Title: Immunoglobulin heavy constant gamma 2B (Ighg2b) in Mus musculus

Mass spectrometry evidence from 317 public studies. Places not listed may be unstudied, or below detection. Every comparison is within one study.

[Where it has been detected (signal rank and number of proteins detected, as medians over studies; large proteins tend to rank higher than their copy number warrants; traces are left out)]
• ascites: #25 of 1500 (2 studies, 24 to 26)
• peritoneal fluid: #19 of 160 (1 study)
• blood plasma: #33 of 440 (19 studies, middle half 22 to 49)
• blood plasma (Mus musculus with Candida albicans): #36 of 450 (1 study)
• cerebrospinal fluid: #57 of 900 (8 studies, middle half 46 to 87)
• blood serum: #43 of 350 (7 studies, 34 to 260)
• bronchoalveolar lavage fluid: #60 of 690 (4 studies, 35 to 96)
• subcutaneous adipose tissue: #200 of 6200 (2 studies, 110 to 300)
• visceral adipose tissue: #220 of 6300 (2 studies, 180 to 260)
• carotid artery: #71 of 300 (1 study)
• subcutaneous white adipose tissue: #370 of 6900 (2 studies, 340 to 400)
• thoracic aorta: #400 of 7900 (1 study)
• gonadal white adipose tissue: #160 of 1000 (1 study)
• periodontal ligament: #110 of 500 (1 study)
• epididymal white adipose tissue: #410 of 4600 (4 studies, 170 to 910)
• brain interstitial fluid: #150 of 510 (1 study)
• saliva: #380 of 2700 (1 study)
• stomach: #660 of 8000 (2 studies, 460 to 860)
• tendon: #420 of 3000 (2 studies, 400 to 430)
• left ventricle: #550 of 4700 (4 studies, 370 to 2100)
• muscle-tendon junction: #480 of 3400 (1 study)
• skin: #420 of 2600 (4 studies, 170 to 660)
• lung: #650 of 5800 (15 studies, middle half 400 to 1700)
• oral lavage: #130 of 200 (1 study)
• amniotic fluid: #210 of 530 (1 study)
• cornea: #300 of 1000 (2 studies, 260 to 340)
• right ventricle: #700 of 4600 (3 studies, 550 to 2000)
• intestine: #920 of 7600 (3 studies, 540 to 1200)
• sciatic nerve: #730 of 4500 (3 studies, 89 to 1400)
• ovary: #920 of 6900 (2 studies, 780 to 1100)
• seminal vesicle: #270 of 560 (1 study)
• triceps brachii muscle: #520 of 2000 (1 study)
• cornea (Mus musculus with Homo sapiens): #340 of 830 (1 study)
• brown adipose tissue: #880 of 4600 (9 studies, middle half 710 to 1100)
• lineage-negative bone marrow cells: #830 of 4000 (1 study)
• testis: #1100 of 6600 (6 studies, 360 to 1600)
• aortic arch: #550 of 1700 (3 studies, 56 to 1200)
• cecal submucosal edema: #600 of 2100 (1 study)
• frontal cortex: #870 of 4200 (1 study)
• urine: #330 of 610 (3 studies, 120 to 440)
• heart: #820 of 3500 (28 studies, middle half 500 to 1300)
• heart left ventricle: #960 of 4700 (2 studies, 440 to 1500)
• aorta: #740 of 2800 (6 studies, 140 to 1500)
• quadriceps muscle: #720 of 2600 (2 studies, 340 to 1100)
• soleus muscle: #970 of 4200 (5 studies, 420 to 1500)
• spleen: #1400 of 8100 (7 studies, 200 to 4500)
• back skin dermis: #700 of 1900 (1 study)
• adipose tissue: #1300 of 6500 (1 study)
• sublingual gland: #1000 of 3900 (1 study)
• colonic mucus: #650 of 1500 (1 study)
• colon: #1000 of 3700 (10 studies, middle half 910 to 1700)
• skeletal muscle: #960 of 3200 (12 studies, middle half 580 to 1500)
• submandibular gland: #1100 of 3900 (1 study)
• jejunum: #1600 of 7600 (2 studies, 700 to 2400)
• rectus femoris muscle: #940 of 2700 (1 study)
• spinal cord: #1100 of 3300 (3 studies, 580 to 3400)
• aortic root: #940 of 2400 (1 study)
• kidney: #1300 of 4600 (17 studies, middle half 800 to 1900)
• orthotopic ovarian tumor: #610 of 930 (1 study)
• neuroblastoma tumor: #1800 of 8200 (2 studies, 1400 to 2200)
• back skin: #1200 of 3600 (1 study)
• cardiac outflow tract: #1700 of 6200 (1 study)
• sperm: #1100 of 2700 (1 study)
• gastrocnemius muscle: #1300 of 3400 (5 studies, 460 to 1800)
• splenic red pulp macrophages: #1800 of 6400 (1 study)
• ear dermis: #1000 of 2000 (1 study)
• forepaw: #1400 of 3500 (1 study)
• tibialis anterior muscle: #1100 of 2000 (3 studies, 830 to 1400)
• cardiomyocytes: #1800 of 5500 (1 study)
• cortex: #2000 of 6700 (1 study)
• cecum: #1600 of 4200 (1 study)
• cerebellum: #1800 of 4800 (2 studies, 540 to 3100)
• liver: #1900 of 5200 (59 studies, middle half 1000 to 2200)
• prostate: #1400 of 3100 (2 studies, 760 to 2100)
• embryo head: #2300 of 7400 (1 study)
• kidney cortex: #1100 of 1700 (1 study)
• blood basophils: #1700 of 3700 (1 study)
• hypothalamus: #2200 of 6000 (3 studies, 1600 to 3200)
• pancreas: #2500 of 7400 (2 studies, 1500 to 3500)
• lung tumor: #2000 of 5000 (2 studies, 2000 to 2100)
• lung neutrophils: #1900 of 4200 (1 study)
• gonadal white adipocytes: #2800 of 7600 (1 study)
• kidney glomerulus: #3000 of 8800 (1 study)
• small intestine: #2700 of 6900 (1 study)
• dentate gyrus: #2200 of 4700 (1 study)
• olfactory bulb: #1900 of 3200 (2 studies)
• peritoneal macrophages: #2800 of 6800 (1 study)
• hippocampus: #2700 of 6300 (12 studies, middle half 2000 to 3700)
• mesangial cells: #2200 of 3500 (1 study)
• nucleus pulposus: #2500 of 4300 (1 study)
• brain: #3100 of 6400 (16 studies, middle half 2000 to 3800)
• embryonic cerebral cortex: #2900 of 5300 (1 study)
• midbrain: #2900 of 5100 (1 study)
• neural retina: #3300 of 6200 (2 studies, 3200 to 3400)
• ileum: #3400 of 6100 (1 study)
• cerebral cortex: #3700 of 6900 (2 studies, 3500 to 3900)
• bloodstream-form parasites (Trypanosoma brucei brucei with Mus musculus): #3300 of 5300 (1 study)
• brain endothelial cells: #4000 of 7200 (1 study)
• blood myeloid cells: #3900 of 6000 (1 study)
• kidney tubules: #4300 of 6600 (1 study)
• glomeruli: #6000 of 9700 (1 study)

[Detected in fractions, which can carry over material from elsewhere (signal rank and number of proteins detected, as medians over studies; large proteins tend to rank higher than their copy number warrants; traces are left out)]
• blood serum, HDL: #49 of 610 (1 study)
• blood serum, glycoprotein enrichment: #74 of 600 (1 study)
• splenic dendritic cells, plasma membrane: #140 of 1400 (1 study)
• blood serum, VLDL: #120 of 960 (1 study)
• blood serum, extracellular vesicles (Mus musculus with Leishmania infantum): #69 of 280 (1 study)
• blood plasma, extracellular vesicles: #180 of 1500 (3 studies, 56 to 450)
• tail tendon, soluble fraction: #350 of 2600 (1 study)
• blood serum, depleted of abundant proteins: #210 of 740 (3 studies, 18 to 630)
• heart left ventricle, soluble fraction: #660 of 3800 (1 study)
• heart, mitochondria: #500 of 2000 (1 study)
• kidney, nuclear extract: #1200 of 7200 (1 study)
• liver, extracellular matrix: #800 of 2800 (1 study)
• lung, nuclear extract: #2200 of 7400 (1 study)

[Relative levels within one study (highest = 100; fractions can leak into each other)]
• kidney 100, liver 88, brain 43

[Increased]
• day 17 vs day 11, in amniotic fluid of mouse fetuses: 3-fold (n=3)
• high-fat diet vs normal chow diet, in aorta arch of adult male Ldlr-/- mice: 3.5-fold (n=5)
• high-fat diet vs regular chow diet, 3 months, in aorta of Ldlr-deficient mice: 1.9-fold (n=4)
• high-fat diet vs regular chow diet, 6 months, in aorta of Ldlr-deficient mice: 3.2-fold (n=4)
• 12 days after Trypanosoma brucei brucei infection vs before infection, in haptoglobin-knockout mice, in blood plasma of haptoglobin-knockout mice: 4.6-fold (n=3)
• cold (5 °C) vs thermoneutral (30 °C), 3 weeks, in small-protein-enriched blood plasma of male C57BL/6J mice: 2.6-fold (n=8)
• malaria-associated ARDS at 7 days post-infection vs uninfected control, in serum of adult male DBA/2 mice: 5.9-fold (n=4)
• malaria-associated ARDS at 9 days post-infection vs uninfected control, in serum of adult male DBA/2 mice: 17-fold (n=4)
• malaria-associated ARDS at 9 days post-infection vs uninfected control, in DTT/ACN-treated serum of adult male DBA/2 mice: 11-fold (n=4)
• malaria-associated ARDS at 7 days post-infection vs uninfected control, in TCA/acetone-precipitated serum of adult male DBA/2 mice: 6.2-fold (n=4)
• malaria-associated ARDS at 9 days post-infection vs uninfected control, in TCA/acetone-precipitated serum of adult male DBA/2 mice: 17-fold (n=4)
• adenine-induced chronic kidney disease vs control diet, both vehicle-treated, in tibial bone marrow of adult male C57BL/6JCrl mice: 2-fold (n=5)
• high-fat diet vs normal chow diet, in interscapular brown adipose tissue of mice: 1.6-fold (n=4)
• diet-induced obesity (high-fat diet) vs normal chow control, in brown adipose tissue of adult male C57BL/6J mice: 2.2-fold (n=6)
• unstable plaque vs healthy plaque-free artery, in carotid artery and aortic vessel segments of ApoE-/- C57BL/6J mice on a high-fat diet after tandem stenosis surgery: 2.1-fold (n=8)
• DSS-induced colitis vs healthy control, in colon of adult C57BL/6 mice: 1.9-fold (n=2)
• aged (24 months) vs young (2 months), in decellularized extracellular matrix of heart tissue from mice: 1.8-fold (n=3)
• Rbm20 P635L knock-in vs wild type, in NP-40 soluble fraction of left ventricles of 14-17 week old mice: 1.5-fold (n=6)
• high-fat diet-induced obesity vs chow-fed control, in inguinal white adipose tissue of adult male C57BL/6J mice: 2.5-fold (n=5)
• unilateral ureteral obstruction vs sham operation, in kidney of adult mice: 3-fold (n=5)
• anti-THSD7A IgG vs control IgG, in wild-type mice, in isolated glomeruli of mice: 1.9-fold (n=7)
• CDAHFD vs regular chow, in liver of mice: 1.8-fold (n=6)
• advanced NASH (fibrotic) vs normal, in liver of mice: 2.2-fold (n=8)
• high-fat diet vs regular chow diet, 6 months, in liver of Ldlr-deficient mice: 1.7-fold (n=6)
• cold (5 °C) vs thermoneutral (30 °C), 3 weeks, in liver of male C57BL/6J mice: 1.5-fold (n=8)
• old (19-21 months) vs young adult (3-4 months), in liver of mice: 2.8-fold (n=5)
• C26 tumour-bearing cachexia vs PBS control, both vehicle-treated, in liver of adult male CD2F1 mice: 1.8-fold (n=4)
• bleomycin vs saline, in Vcan heterozygous mice, in lung tissue of mice: 5.2-fold (n=3)
• bleomycin (21 days) vs PBS, in wild type, in lung of adult C57BL/6J mice: 2.2-fold (n=3)
• cerulein-induced acute pancreatitis vs sham, in pancreas of mice: 2.5-fold (n=6)
• imiquimod with vehicle gel vs vehicle gel only, in back skin of adult mice: 8.2-fold (n=6)
• 8 weeks vs 4 weeks of age, in spleen of C57BL/6J mice: 2.6-fold (n=10)
• smooth muscle-specific LRP1 knockout vs wild type, in superior mesenteric artery of 14-week-old mice: quantified only in LRP1 knockout (n=4)
• corneal abrasion (18 h) vs basal, in Pax6+/+ mice, in tears of adult female mice: 6.3-fold (n=5)
• corneal abrasion (18 h) vs basal, in Pax6+/- mutant mice, in tears of adult female mice: 22-fold (n=5)
• corneal abrasion (18 h) vs basal, in Pax6+/- mutant mice, in tears of adult male mice: 6.8-fold (n=5)
• aged vs young, in males, in tear fluid of C57BL/6 mice: 3.5-fold (n=11)

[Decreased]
• day 17 vs day 15, in amniotic fluid of mouse fetuses: 2.6-fold (n=3)
• Candida albicans infection vs naive, in wild-type mice, in blood plasma of C57BL/6J wild-type mice: 1.8-fold (n=6)
• yeast infection (72 h) vs naive, in wild-type mice, in blood plasma of 8-week-old C57BL/6J wild-type mice: 1.8-fold (n=6)
• rapamycin vs control, in blood plasma of UM-HET3 mice: 3.2-fold (n=26)
• 5 days after Trypanosoma brucei brucei infection vs before infection, in control Black mice, in blood plasma of C57BL/6 (Black) mice: 2.7-fold (n=4)
• germ-free vs conventional microbiota, in cecum of adult female C57BL/6J mice: 3.1-fold (n=7)
• pexidartinib (PLX3397) microglia depletion vs untreated control, in cerebrospinal fluid of 3-month-old C57BL/6J mice: 2-fold (n=9)
• wild-type Citrobacter rodentium infection vs uninfected, in intestinal epithelial cells isolated from the colon of mice: 1.5-fold (n=2)
• 4 weeks vs 1 week of age, in kidney of C57BL/6J mice: 13-fold (n=10)
• sepsis-associated acute kidney injury vs sepsis without kidney injury, both 24 h after LPS, in kidney of adult male C57BL/6 mice: 18-fold (n=6)
• HPRT1 DsiRNA lipid nanoparticles vs no lipid nanoparticles, wild type, in liver of mice: 1.8-fold (n=3)
• HPRT1 DsiRNA lipid nanoparticles vs no lipid nanoparticles, LDLR knockout, in liver of mice: 2.2-fold (n=3)
• 4 weeks vs 1 week of age, in liver of C57BL/6J mice: 3.4-fold (n=10)
• hepatocyte Tsc1 knockout vs wild type, in livers of adult female mice after 24 h fasting: 1.3-fold (n=4)
• Adh5 knockout vs wild type, both bleomycin-treated, in lung of adult C57BL/6J mice: 1.5-fold (n=3)
• 24 h 2D culture of primary hepatocytes vs whole liver, in primary hepatocytes isolated from liver of adult male C57BL/6NTac mice and 2D-cultured vs liver of adult male C57BL/6NTac mice: quantified only in Liver (n=8)
• 4 weeks vs 1 week of age, in spleen of C57BL/6J mice: 2.1-fold (n=10)

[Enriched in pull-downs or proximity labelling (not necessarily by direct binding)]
• anti-TPR IP vs control rabbit serum IP, in immunoprecipitates from wild-type E16.5 foetal testes of mice: 2.8-fold (n=3)

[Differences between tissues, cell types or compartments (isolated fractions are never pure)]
• kidney vs brain, in Mus musculus: 1.5-fold higher (n=2)
• kidney vs brain, in Mus musculus: 2.3-fold higher (n=2)
• kidney vs liver, ZT4, in Mus musculus nuclear extract: 9.7-fold higher (n=3)
• liver vs brain, in Mus musculus: 2-fold higher (n=2)
• lung vs liver, ZT7, in Mus musculus nuclear extract: 6.4-fold higher (n=3)

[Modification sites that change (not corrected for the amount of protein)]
• T104 O-GalNAc glycosylation (P01867): Galnt3 knockout vs wild type, in submandibular gland of six-month-old male mice: 1.6-fold higher (n=2)